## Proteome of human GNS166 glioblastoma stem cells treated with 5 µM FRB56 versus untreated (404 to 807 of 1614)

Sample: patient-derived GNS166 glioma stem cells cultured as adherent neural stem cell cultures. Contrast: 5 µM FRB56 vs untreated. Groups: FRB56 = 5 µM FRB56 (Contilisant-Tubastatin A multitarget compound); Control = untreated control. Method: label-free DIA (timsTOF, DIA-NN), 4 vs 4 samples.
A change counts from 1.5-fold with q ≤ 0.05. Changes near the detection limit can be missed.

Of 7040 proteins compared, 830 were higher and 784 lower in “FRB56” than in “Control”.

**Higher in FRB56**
gene	name	fold change	replicates agreeing
MYL12A	Myosin regulatory light chain 12A	2.2-fold	4/4
VMP1	Vacuole membrane protein 1	2.2-fold	4/4
SPICE1	Spindle and centriole-associated protein 1	2.2-fold	4/4
LPCAT3	Lysophospholipid acyltransferase 5	2.2-fold	4/4
TDRKH	Tudor and KH domain-containing protein	2.2-fold	4/4
ARFIP1	Arfaptin-1	2.2-fold	4/4
SDC4	Syndecan-4	2.2-fold	3/3
CCN2	CCN family member 2	2.2-fold	4/4
APOE	Apolipoprotein E	2.2-fold	4/4
PCSK1N	ProSAAS	2.2-fold	4/4
EIF1AX	Eukaryotic translation initiation factor 1A, X-chromosomal	2.2-fold	4/4
STX7	Syntaxin-7	2.2-fold	4/4
HPCAL1	Hippocalcin-like protein 1	2.1-fold	4/4
ARMCX4	Armadillo repeat-containing X-linked protein 4	2.1-fold	4/4
ASNS	Asparagine synthetase [glutamine-hydrolyzing]	2.1-fold	4/4
KIF3A	Kinesin-like protein KIF3A	2.1-fold	4/4
ANXA5	Annexin A5	2.1-fold	4/4
CDH6	Cadherin-6	2.1-fold	4/4
PLEKHA1	Pleckstrin homology domain-containing family A member 1	2.1-fold	4/4
CFAP298	Cilia- and flagella-associated protein 298	2.1-fold	4/4
CLU	Clusterin	2.1-fold	4/4
RMND1	Required for meiotic nuclear division protein 1 homolog	2.1-fold	4/4
CCDC124	Coiled-coil domain-containing protein 124	2.1-fold	4/4
SEPTIN10	Septin-10	2.1-fold	4/4
AP2S1	AP-2 complex subunit sigma	2.1-fold	4/4
L3MBTL3	Lethal(3)malignant brain tumor-like protein 3	2.1-fold	4/4
ATP6V1C1	V-type proton ATPase subunit C 1	2.1-fold	4/4
DIABLO	Diablo IAP-binding mitochondrial protein	2.1-fold	4/4
UBL5	Ubiquitin-like protein 5	2.1-fold	4/4
RAP2B	Ras-related protein Rap-2b	2.1-fold	4/4
RAB3IP	Rab-3A-interacting protein	2.1-fold	4/4
SLC12A2	Solute carrier family 12 member 2	2.1-fold	4/4
FKBP5	Peptidyl-prolyl cis-trans isomerase FKBP5	2.1-fold	4/4
CMC1	COX assembly mitochondrial protein homolog	2.1-fold	4/4
CALU	Calumenin	2.1-fold	4/4
FKBP14	Peptidyl-prolyl cis-trans isomerase FKBP14	2.1-fold	4/4
FLYWCH2	FLYWCH family member 2	2.1-fold	4/4
EHD3	EH domain-containing protein 3	2.1-fold	4/4
CXADR	Coxsackievirus and adenovirus receptor	2.1-fold	4/4
ALAD	Delta-aminolevulinic acid dehydratase	2.1-fold	4/4
RANBP6	Ran-binding protein 6	2.1-fold	4/4
FN1	Fibronectin	2.1-fold	4/4
MTCL3	Microtubule cross-linking factor 3	2.1-fold	4/4
ATP11A	Phospholipid-transporting ATPase IH	2.1-fold	4/4
CBR1	Carbonyl reductase [NADPH] 1	2.1-fold	4/4
MKNK1	MAP kinase-interacting serine/threonine-protein kinase 1	2.1-fold	4/4
CHML	Rab proteins geranylgeranyltransferase component A 2	2.1-fold	4/4
KATNAL1	Katanin p60 ATPase-containing subunit A-like 1	2.1-fold	4/4
CALCRL	Calcitonin gene-related peptide type 1 receptor	2.1-fold	4/4
TCEAL3	Transcription elongation factor A protein-like 3	2.1-fold	4/4
KIAA0513	Uncharacterized protein KIAA0513	2.1-fold	4/4
HS1BP3	HCLS1-binding protein 3	2.1-fold	4/4
SLC30A1	Proton-coupled zinc antiporter SLC30A1	2.1-fold	4/4
RAP1B	Ras-related protein Rap-1b	2.1-fold	4/4
CHMP2A	Charged multivesicular body protein 2a	2-fold	4/4
STK38L	Serine/threonine-protein kinase 38-like	2-fold	4/4
ANKZF1	tRNA endonuclease ANKZF1	2-fold	4/4
CLIC4	Chloride intracellular channel protein 4	2-fold	4/4
RBMXL1	RNA binding motif protein, X-linked-like-1	2-fold	4/4
RRAS	Ras-related protein R-Ras	2-fold	4/4
UVSSA	UV-stimulated scaffold protein A	2-fold	3/3
NKAP	NF-kappa-B-activating protein	2-fold	4/4
JPH1	Junctophilin-1	2-fold	4/4
UBLCP1	Ubiquitin-like domain-containing CTD phosphatase 1	2-fold	4/4
OS9	Protein OS-9	2-fold	4/4
SDCBP	Syntenin-1	2-fold	4/4
P3H2	Prolyl 3-hydroxylase 2	2-fold	4/4
SAMD9	Sterile alpha motif domain-containing protein 9	2-fold	4/4
ERC1	ELKS/Rab6-interacting/CAST family member 1	2-fold	4/4
OMA1	Metalloendopeptidase OMA1, mitochondrial	2-fold	4/4
SP4	Transcription factor Sp4	2-fold	4/4
KIDINS220	Kinase D-interacting substrate of 220 kDa	2-fold	4/4
POLR1F	DNA-directed RNA polymerase I subunit RPA43	2-fold	4/4
SGTB	Small glutamine-rich tetratricopeptide repeat-containing protein beta	2-fold	4/4
STK4	Serine/threonine-protein kinase 4	2-fold	4/4
GPRC5A	Retinoic acid-induced protein 3	2-fold	4/4
JPT1	Jupiter microtubule associated homolog 1	2-fold	4/4
EMC6	ER membrane protein complex subunit 6	2-fold	4/4
MIA3	Transport and Golgi organization protein 1 homolog	2-fold	4/4
EIF5A2	Eukaryotic translation initiation factor 5A-2	2-fold	4/4
DDX10	Probable ATP-dependent RNA helicase DDX10	2-fold	4/4
LRP1	Prolow-density lipoprotein receptor-related protein 1	2-fold	4/4
ATP6V1A	V-type proton ATPase catalytic subunit A	2-fold	4/4
LCP1	Plastin-2	2-fold	4/4
PDK2	[Pyruvate dehydrogenase (acetyl-transferring)] kinase isozyme 2, mitochondrial	2-fold	4/4
USP9X	Ubiquitin carboxyl-terminal hydrolase 9X	2-fold	4/4
UBE2W	Ubiquitin-conjugating enzyme E2 W	2-fold	4/4
TMEM126B	Complex I assembly factor TMEM126B, mitochondrial	2-fold	4/4
CLN5	Bis(monoacylglycero)phosphate synthase CLN5	2-fold	4/4
MMAA	Methylmalonic aciduria type A protein, mitochondrial	2-fold	4/4
HEXB	Beta-hexosaminidase subunit beta	2-fold	4/4
PLS1	Plastin-1	2-fold	4/4
STAT1	Signal transducer and activator of transcription 1-alpha/beta	2-fold	4/4
IMPA1	Inositol monophosphatase 1	2-fold	4/4
DPYSL5	Dihydropyrimidinase-related protein 5	2-fold	4/4
OXNAD1	Oxidoreductase NAD-binding domain-containing protein 1	2-fold	4/4
CHMP1B	Charged multivesicular body protein 1b	2-fold	4/4
CCDC28A	Coiled-coil domain-containing protein 28A	2-fold	4/4
LRRC20	Leucine-rich repeat-containing protein 20	2-fold	4/4
ATP6V1E1	V-type proton ATPase subunit E 1	2-fold	4/4
TRMT10C	tRNA methyltransferase 10 homolog C	2-fold	4/4
PPP1R21	Protein phosphatase 1 regulatory subunit 21	1.9-fold	4/4
SSB	Lupus La protein	1.9-fold	4/4
OCLN	Occludin	1.9-fold	4/4
NECAP2	Adaptin ear-binding coat-associated protein 2	1.9-fold	4/4
SEC22B	Vesicle-trafficking protein SEC22b	1.9-fold	4/4
FAM117B	Protein FAM117B	1.9-fold	4/4
INPP5B	Type II inositol 1,4,5-trisphosphate 5-phosphatase	1.9-fold	4/4
AAGAB	Alpha- and gamma-adaptin-binding protein p34	1.9-fold	4/4
RAB3D	Ras-related protein Rab-3D	1.9-fold	4/4
HSD17B8	(3R)-3-hydroxyacyl-CoA dehydrogenase	1.9-fold	4/4
KATNB1	Katanin p80 WD40 repeat-containing subunit B1	1.9-fold	4/4
DNAJB11	DnaJ homolog subfamily B member 11	1.9-fold	4/4
NCBP2	Nuclear cap-binding protein subunit 2	1.9-fold	4/4
RALA	Ras-related protein Ral-A	1.9-fold	4/4
SNAP29	Synaptosomal-associated protein 29	1.9-fold	4/4
CORO7	Coronin-7	1.9-fold	4/4
SLC9A6	Sodium/hydrogen exchanger 6	1.9-fold	4/4
DR1	Protein Dr1	1.9-fold	4/4
SSR1	Translocon-associated protein subunit alpha	1.9-fold	4/4
GSTM3	Glutathione S-transferase Mu 3	1.9-fold	4/4
SF3B4	Splicing factor 3B subunit 4	1.9-fold	4/4
PCTP	Phosphatidylcholine transfer protein	1.9-fold	4/4
BLVRB	Flavin reductase (NADPH)	1.9-fold	4/4
SH2D5	SH2 domain-containing protein 5	1.9-fold	4/4
LACTB2	Endoribonuclease LACTB2	1.9-fold	4/4
PDE5A	cGMP-specific 3',5'-cyclic phosphodiesterase	1.9-fold	3/3
BRD2	Bromodomain-containing protein 2	1.9-fold	4/4
SGPP1	Sphingosine-1-phosphate phosphatase 1	1.9-fold	4/4
NUDT11	Diphosphoinositol polyphosphate phosphohydrolase 3-beta	1.9-fold	4/4
PROCR	Endothelial protein C receptor	1.9-fold	4/4
MTHFR	Methylenetetrahydrofolate reductase (NADPH)	1.9-fold	4/4
POGLUT2	Protein O-glucosyltransferase 2	1.9-fold	4/4
IFT25	Intraflagellar transport protein 25 homolog	1.9-fold	4/4
IFI30	Gamma-interferon-inducible lysosomal thiol reductase	1.9-fold	4/4
TTC1	Tetratricopeptide repeat protein 1	1.9-fold	4/4
SELENOS	Selenoprotein S	1.9-fold	4/4
ELOVL4	Very long chain fatty acid elongase 4	1.9-fold	4/4
APEH	Acylamino-acid-releasing enzyme	1.9-fold	4/4
YIF1B	Protein YIF1B	1.9-fold	4/4
NRGN	Neurogranin	1.9-fold	4/4
ACSL3	Fatty acid CoA ligase Acsl3	1.9-fold	4/4
TPMT	Thiopurine S-methyltransferase	1.9-fold	4/4
BDH2	Dehydrogenase/reductase SDR family member 6	1.9-fold	4/4
RAB39B	Ras-related protein Rab-39B	1.9-fold	4/4
HABP4	Intracellular hyaluronan-binding protein 4	1.9-fold	4/4
GET1	Guided entry of tail-anchored proteins factor 1	1.9-fold	4/4
OSCP1	Protein OSCP1	1.9-fold	4/4
OTUD6B	Deubiquitinase OTUD6B	1.9-fold	4/4
FPGT	Fucose-1-phosphate guanylyltransferase	1.9-fold	4/4
ATP8A1	Phospholipid-transporting ATPase IA	1.9-fold	4/4
CHMP2B	Charged multivesicular body protein 2b	1.9-fold	4/4
BSG	Basigin	1.9-fold	4/4
LMTK2	Serine/threonine-protein kinase LMTK2	1.9-fold	4/4
VTA1	Vacuolar protein sorting-associated protein VTA1 homolog	1.9-fold	4/4
GGPS1	Geranylgeranyl pyrophosphate synthase	1.9-fold	4/4
FITM2	Acyl-coenzyme A diphosphatase FITM2	1.9-fold	4/4
HDGFL2	Hepatoma-derived growth factor-related protein 2	1.9-fold	4/4
EPHA4	Ephrin type-A receptor 4	1.9-fold	4/4
TPPP3	Tubulin polymerization-promoting protein family member 3	1.9-fold	4/4
NKIRAS1	NF-kappa-B inhibitor-interacting Ras-like protein 1	1.9-fold	4/4
CCDC90B	Coiled-coil domain-containing protein 90B, mitochondrial	1.9-fold	4/4
CNTN1	Contactin-1	1.9-fold	4/4
NUDT6	Nucleoside diphosphate-linked moiety X motif 6	1.9-fold	4/4
SNIP1	Smad nuclear-interacting protein 1	1.9-fold	4/4
PPP2R1B	Serine/threonine-protein phosphatase 2A 65 kDa regulatory subunit A beta isoform	1.9-fold	4/4
GRIPAP1	GRIP1-associated protein 1	1.9-fold	4/4
ABCA7	Phospholipid-transporting ATPase ABCA7	1.9-fold	4/4
DAAM1	Disheveled-associated activator of morphogenesis 1	1.9-fold	4/4
TRIM36	E3 ubiquitin-protein ligase TRIM36	1.9-fold	4/4
ASS1	Argininosuccinate synthase	1.9-fold	4/4
GSKIP	GSK3B-interacting protein	1.9-fold	4/4
CORO2A	Coronin-2A	1.9-fold	4/4
BCAM	Basal cell adhesion molecule	1.9-fold	4/4
ATP7A	Copper-transporting ATPase 1	1.9-fold	4/4
MRPS33	Small ribosomal subunit protein mS33	1.9-fold	4/4
ATP1A1	Sodium/potassium-transporting ATPase subunit alpha-1	1.9-fold	4/4
MAPKAPK5	MAP kinase-activated protein kinase 5	1.9-fold	4/4
COQ8A	Atypical kinase COQ8A, mitochondrial	1.9-fold	4/4
ZC3H15	Zinc finger CCCH domain-containing protein 15	1.8-fold	4/4
TIGAR	Fructose-2,6-bisphosphatase TIGAR	1.8-fold	4/4
RALGAPA2	Ral GTPase-activating protein subunit alpha-2	1.8-fold	4/4
TRIM3	Tripartite motif-containing protein 3	1.8-fold	4/4
LAMC1	Laminin subunit gamma-1	1.8-fold	4/4
SLC38A2	Sodium-coupled neutral amino acid symporter 2	1.8-fold	4/4
MRPS10	Small ribosomal subunit protein uS10m	1.8-fold	4/4
DZIP1	Cilium assembly protein DZIP1	1.8-fold	4/4
RGS10	Regulator of G-protein signaling 10	1.8-fold	4/4
GATM	Glycine amidinotransferase, mitochondrial	1.8-fold	4/4
IFT88	Intraflagellar transport protein 88 homolog	1.8-fold	4/4
PLGRKT	Plasminogen receptor (KT)	1.8-fold	4/4
YKT6	Synaptobrevin homolog YKT6	1.8-fold	4/4
AAMP	Angio-associated migratory cell protein	1.8-fold	4/4
ABHD6	Monoacylglycerol lipase ABHD6	1.8-fold	4/4
CHURC1	Protein Churchill	1.8-fold	4/4
SYT11	Synaptotagmin-11	1.8-fold	4/4
TRAPPC3	Trafficking protein particle complex subunit 3	1.8-fold	4/4
GAN	Gigaxonin	1.8-fold	4/4
AKAP13	A-kinase anchor protein 13	1.8-fold	4/4
ZBTB11	Zinc finger and BTB domain-containing protein 11	1.8-fold	4/4
ZNF622	Cytoplasmic 60S subunit biogenesis factor ZNF622	1.8-fold	4/4
WFS1	Wolframin	1.8-fold	4/4

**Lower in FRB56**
gene name	name	fold change	replicates agreeing
CDC42EP1	Cdc42 effector protein 1	2.3-fold	4/4
ITGA3	Integrin alpha-3	2.3-fold	4/4
WDR76	WD repeat-containing protein 76	2.3-fold	4/4
PPIL2	RING-type E3 ubiquitin-protein ligase PPIL2	2.3-fold	4/4
MAN2A2	Alpha-mannosidase 2x	2.3-fold	4/4
SERPINH1	Serpin H1	2.3-fold	4/4
RGS12	Regulator of G-protein signaling 12	2.3-fold	4/4
PCNT	Pericentrin	2.3-fold	4/4
NFKB1	Nuclear factor NF-kappa-B p105 subunit	2.3-fold	4/4
AJUBA	LIM domain-containing protein ajuba	2.3-fold	3/3
CSNK1D	Casein kinase I isoform delta	2.3-fold	4/4
ADNP	Activity-dependent neuroprotector homeobox protein	2.3-fold	4/4
NRP2	Neuropilin-2	2.3-fold	4/4
PPP1R3G	Protein phosphatase 1 regulatory subunit 3G	2.3-fold	2/2
ANK1	Ankyrin-1	2.3-fold	4/4
GALNT7	N-acetylgalactosaminyltransferase 7	2.3-fold	4/4
IFRD2	Interferon-related developmental regulator 2	2.3-fold	4/4
PBRM1	Protein polybromo-1	2.3-fold	4/4
SHISA4	Protein shisa-4	2.3-fold	4/4
IQCJ-SCHIP1/SCHIP1	IQCJ-SCHIP1 readthrough transcript protein	2.3-fold	4/4
DDX59	Probable ATP-dependent RNA helicase DDX59	2.3-fold	4/4
GPBP1	Vasculin	2.3-fold	4/4
ERBB2	Receptor tyrosine-protein kinase erbB-2	2.3-fold	4/4
SLC30A6	Zinc transporter 6	2.3-fold	4/4
KMT2D	Histone-lysine N-methyltransferase 2D	2.3-fold	4/4
NEK6	Serine/threonine-protein kinase Nek6	2.3-fold	4/4
GOSR1	Golgi SNAP receptor complex member 1	2.3-fold	4/4
TOR4A	Torsin-4A	2.3-fold	2/2
SMARCA4	SWI/SNF-related matrix-associated actin-dependent regulator of chromatin subfamily A member 4	2.3-fold	4/4
B4GALNT1	Beta-1,4 N-acetylgalactosaminyltransferase 1	2.3-fold	3/3
EP400	E1A-binding protein p400	2.3-fold	4/4
LGALS8	Galectin-8	2.3-fold	4/4
TMEM129	E3 ubiquitin-protein ligase TM129	2.3-fold	4/4
CENPM	Centromere protein M	2.2-fold	3/3
ADAM9	Disintegrin and metalloproteinase domain-containing protein 9	2.2-fold	4/4
PTGFRN	Prostaglandin F2 receptor negative regulator	2.2-fold	4/4
WLS	Protein wntless homolog	2.2-fold	4/4
RAD18	E3 ubiquitin-protein ligase RAD18	2.2-fold	4/4
PTPN14	Tyrosine-protein phosphatase non-receptor type 14	2.2-fold	4/4
TMBIM6	Bax inhibitor 1	2.2-fold	4/4
ERF	ETS domain-containing transcription factor ERF	2.2-fold	4/4
PARP2	Poly [ADP-ribose] polymerase 2	2.2-fold	4/4
APOBEC3B	DNA dC->dU-editing enzyme APOBEC-3B	2.2-fold	4/4
TYW3	tRNA wybutosine-synthesizing protein 3 homolog	2.2-fold	4/4
COL4A1	Collagen alpha-1(IV) chain	2.2-fold	4/4
USF2	Upstream stimulatory factor 2	2.2-fold	4/4
DHRSX	Polyprenol dehydrogenase	2.2-fold	4/4
WWTR1	WW domain-containing transcription regulator protein 1	2.2-fold	4/4
ELF2	ETS-related transcription factor Elf-2	2.2-fold	4/4
DUSP11	RNA/RNP complex-1-interacting phosphatase	2.2-fold	3/3
EP300	Histone acetyltransferase p300	2.2-fold	4/4
ADCY3	Adenylate cyclase type 3	2.2-fold	4/4
CHEK1	Serine/threonine-protein kinase Chk1	2.2-fold	4/4
FAM111A	Serine protease FAM111A	2.2-fold	4/4
DLG5	Disks large homolog 5	2.2-fold	4/4
DPY19L4	Probable C-mannosyltransferase DPY19L4	2.2-fold	2/2
ATAD5	ATPase family AAA domain-containing protein 5	2.2-fold	2/2
UFC1	Ubiquitin-fold modifier-conjugating enzyme 1	2.2-fold	4/4
SMARCC1	SWI/SNF complex subunit SMARCC1	2.2-fold	4/4
GEN1	Flap endonuclease GEN homolog 1	2.2-fold	4/4
EAF1	ELL-associated factor 1	2.2-fold	4/4
H2AC18	Histone H2A type 2-A	2.2-fold	4/4
MTA1	Metastasis-associated protein MTA1	2.2-fold	4/4
FANCI	Fanconi anemia group I protein	2.2-fold	4/4
ARID2	AT-rich interactive domain-containing protein 2	2.2-fold	4/4
SPC24	Kinetochore protein Spc24	2.2-fold	4/4
CIT	Citron Rho-interacting kinase	2.2-fold	4/4
RAC3	Ras-related C3 botulinum toxin substrate 3	2.2-fold	4/4
IGFBP7	Insulin-like growth factor-binding protein 7	2.2-fold	4/4
PHLPP2	PH domain leucine-rich repeat-containing protein phosphatase 2	2.1-fold	4/4
THAP11	THAP domain-containing protein 11	2.1-fold	4/4
UBTF	Nucleolar transcription factor 1	2.1-fold	4/4
KCTD4	BTB/POZ domain-containing protein KCTD4	2.1-fold	4/4
MELK	Maternal embryonic leucine zipper kinase	2.1-fold	4/4
P3H3	Prolyl 3-hydroxylase 3	2.1-fold	4/4
CRADD	Death domain-containing protein CRADD	2.1-fold	4/4
CCDC137	Coiled-coil domain-containing protein 137	2.1-fold	4/4
KLHL4	Kelch-like protein 4	2.1-fold	4/4
PARP14	Protein mono-ADP-ribosyltransferase PARP14	2.1-fold	4/4
ZCCHC3	Zinc finger CCHC domain-containing protein 3	2.1-fold	4/4
BCL2L1	Bcl-2-like protein 1	2.1-fold	4/4
KAT7	Histone acetyltransferase KAT7	2.1-fold	4/4
CGAS	Cyclic GMP-AMP synthase	2.1-fold	4/4
DHFR	Dihydrofolate reductase	2.1-fold	4/4
TRIM14	Tripartite motif-containing protein 14	2.1-fold	4/4
FANCD2	Fanconi anemia group D2 protein	2.1-fold	4/4
EHMT1	Histone-lysine N-methyltransferase EHMT1	2.1-fold	4/4
ZNF428	Zinc finger protein 428	2.1-fold	4/4
HCFC1	Host cell factor 1	2.1-fold	4/4
RNF169	E3 ubiquitin-protein ligase RNF169	2.1-fold	4/4
PRDM10	PR domain zinc finger protein 10	2.1-fold	4/4
POLR3D	DNA-directed RNA polymerase III subunit RPC4	2.1-fold	4/4
MEPCE	7SK snRNA methylphosphate capping enzyme	2.1-fold	4/4
BCL9	B-cell CLL/lymphoma 9 protein	2.1-fold	4/4
PUM2	Pumilio homolog 2	2.1-fold	4/4
SMARCB1	SWI/SNF-related matrix-associated actin-dependent regulator of chromatin subfamily B member 1	2.1-fold	4/4
ZNF316	Zinc finger protein 316	2.1-fold	4/4
EGFR	Epidermal growth factor receptor	2.1-fold	4/4
TOE1	Target of EGR1 protein 1	2.1-fold	4/4
PTPN9	Tyrosine-protein phosphatase non-receptor type 9	2.1-fold	4/4
PDE1C	Dual specificity calcium/calmodulin-dependent 3',5'-cyclic nucleotide phosphodiesterase 1C	2.1-fold	4/4
PI4KB	Phosphatidylinositol 4-kinase beta	2.1-fold	4/4
KAT8	Histone acetyltransferase KAT8	2.1-fold	4/4
COBLL1	Cordon-bleu protein-like 1	2.1-fold	4/4
EFEMP1	EGF-containing fibulin-like extracellular matrix protein 1	2.1-fold	4/4
TGFB2	Transforming growth factor beta-2 proprotein	2.1-fold	4/4
ACAT2	Acetyl-CoA acetyltransferase, cytosolic	2.1-fold	4/4
ZFP36L2	mRNA decay activator protein ZFP36L2	2.1-fold	4/4
CUL4A	Cullin-4A	2-fold	4/4
KIF15	Kinesin-like protein KIF15	2-fold	4/4
UGCG	Ceramide glucosyltransferase	2-fold	4/4
QSER1	Glutamine and serine-rich protein 1	2-fold	4/4
SMARCD1	SWI/SNF-related matrix-associated actin-dependent regulator of chromatin subfamily D member 1	2-fold	4/4
EIF4ENIF1	Eukaryotic translation initiation factor 4E transporter	2-fold	4/4
INTS14	Integrator complex subunit 14	2-fold	4/4
RAD54L2	Helicase ARIP4	2-fold	4/4
B3GALT6	Beta-1,3-galactosyltransferase 6	2-fold	4/4
ASF1B	Histone chaperone ASF1B	2-fold	4/4
RIPOR2	Rho family-interacting cell polarization regulator 2	2-fold	4/4
ADI1	Acireductone dioxygenase	2-fold	4/4
SMYD2	N-lysine methyltransferase SMYD2	2-fold	4/4
SPOP	Speckle-type POZ protein	2-fold	4/4
CENPA	Histone H3-like centromeric protein A	2-fold	4/4
LRRC8D	Volume-regulated anion channel subunit LRRC8D	2-fold	4/4
NCOR1	Nuclear receptor corepressor 1	2-fold	4/4
MAPK12	Mitogen-activated protein kinase 12	2-fold	4/4
PSMB10	Proteasome subunit beta type-10	2-fold	4/4
NHSL1	NHS-like protein 1	2-fold	4/4
RECQL4	ATP-dependent DNA helicase Q4	2-fold	3/3
SMG9	Nonsense-mediated mRNA decay factor SMG9	2-fold	4/4
ECPAS	Proteasome adapter and scaffold protein ECM29	2-fold	4/4
NR3C1	Glucocorticoid receptor	2-fold	4/4
DTX2	Probable E3 ubiquitin-protein ligase DTX2	2-fold	4/4
INO80E	INO80 complex subunit E	2-fold	4/4
ZNF644	Zinc finger protein 644	2-fold	4/4
AMOTL2	Angiomotin-like protein 2	2-fold	4/4
ZFP64	Zinc finger protein 64	2-fold	4/4
ASPSCR1	Tether containing UBX domain for GLUT4	2-fold	4/4
UNK	RING finger protein unkempt homolog	2-fold	4/4
ZNF592	Zinc finger protein 592	2-fold	4/4
YAP1	Transcriptional coactivator YAP1	2-fold	4/4
YBX3	Y-box-binding protein 3	2-fold	4/4
POLE	DNA polymerase epsilon catalytic subunit A	2-fold	4/4
PTPRF	Receptor-type tyrosine-protein phosphatase F	2-fold	4/4
KDM3B	Lysine-specific demethylase 3B	2-fold	4/4
SOD3	Extracellular superoxide dismutase [Cu-Zn]	2-fold	4/4
MYO19	Unconventional myosin-XIX	2-fold	4/4
H2BC26	Histone H2B type 3-B	2-fold	4/4
IRAK1	Interleukin-1 receptor-associated kinase 1	2-fold	4/4
METTL9	Protein-L-histidine N-pros-methyltransferase	2-fold	4/4
CLN6	Ceroid-lipofuscinosis neuronal protein 6	2-fold	4/4
CAND2	Cullin-associated NEDD8-dissociated protein 2	2-fold	4/4
EMG1	Ribosomal RNA small subunit methyltransferase NEP1	2-fold	4/4
NCAPG	Condensin complex subunit 3	2-fold	4/4
CCDC9B	Coiled-coil domain-containing protein 9B	2-fold	4/4
RNF138	E3 ubiquitin-protein ligase RNF138	1.9-fold	4/4
QRICH1	Transcriptional regulator QRICH1	1.9-fold	4/4
TRIM16	Tripartite motif-containing protein 16	1.9-fold	4/4
EHMT2	Histone-lysine N-methyltransferase EHMT2	1.9-fold	4/4
OAS2	2'-5'-oligoadenylate synthase 2	1.9-fold	4/4
IFIH1	Interferon-induced helicase C domain-containing protein 1	1.9-fold	4/4
PEX10	Peroxisome biogenesis factor 10	1.9-fold	4/4
CIZ1	Cip1-interacting zinc finger protein	1.9-fold	4/4
CHAF1A	Chromatin assembly factor 1 subunit A	1.9-fold	4/4
MRM2	rRNA methyltransferase 2, mitochondrial	1.9-fold	4/4
SFXN5	Sideroflexin-5	1.9-fold	4/4
WDR33	pre-mRNA 3' end processing protein WDR33	1.9-fold	4/4
PEX14	Peroxisomal membrane protein PEX14	1.9-fold	4/4
ZFP37	Zinc finger protein 37 homolog	1.9-fold	4/4
EMP3	Epithelial membrane protein 3	1.9-fold	4/4
ATP9A	Probable phospholipid-transporting ATPase IIA	1.9-fold	4/4
MACROH2A2	Core histone macro-H2A.2	1.9-fold	4/4
TIMELESS	Protein timeless homolog	1.9-fold	4/4
TFDP1	Transcription factor Dp-1	1.9-fold	4/4
SEZ6	Seizure protein 6 homolog	1.9-fold	4/4
IFIT3	Interferon-induced protein with tetratricopeptide repeats 3	1.9-fold	3/3
PKNOX1	Homeobox protein PKNOX1	1.9-fold	4/4
FADS1	Acyl-CoA (8-3)-desaturase	1.9-fold	4/4
SHROOM3	Protein Shroom3	1.9-fold	3/3
ZYX	Zyxin	1.9-fold	4/4
TRIP13	Pachytene checkpoint protein 2 homolog	1.9-fold	4/4
TRPC4AP	Short transient receptor potential channel 4-associated protein	1.9-fold	4/4
TMEM87A	Transmembrane protein 87A	1.9-fold	4/4
CDCA3	Cell division cycle-associated protein 3	1.9-fold	4/4
LIG1	DNA ligase 1	1.9-fold	4/4
ENDOG	Endonuclease G, mitochondrial	1.9-fold	4/4
CENPU	Centromere protein U	1.9-fold	4/4
C8orf82	UPF0598 protein C8orf82	1.9-fold	4/4
EHD2	EH domain-containing protein 2	1.9-fold	4/4
NCAPG2	Condensin-2 complex subunit G2	1.9-fold	4/4
MSL2	E3 ubiquitin-protein ligase MSL2	1.9-fold	4/4
GRB10	Growth factor receptor-bound protein 10	1.9-fold	4/4
NUP50	Nuclear pore complex protein Nup50	1.9-fold	4/4
CENPV	Centromere protein V	1.9-fold	4/4
LDLR	Low-density lipoprotein receptor	1.9-fold	4/4
QSOX2	Sulfhydryl oxidase 2	1.9-fold	4/4
PHF10	PHD finger protein 10	1.9-fold	4/4
FHIP2A	FHF complex subunit HOOK interacting protein 2A	1.9-fold	4/4
CHAF1B	Chromatin assembly factor 1 subunit B	1.9-fold	4/4
PHF2	Lysine-specific demethylase PHF2	1.9-fold	4/4
SLC4A1AP	Kanadaptin	1.9-fold	4/4
ENTPD6	Ectonucleoside triphosphate diphosphohydrolase 6	1.9-fold	4/4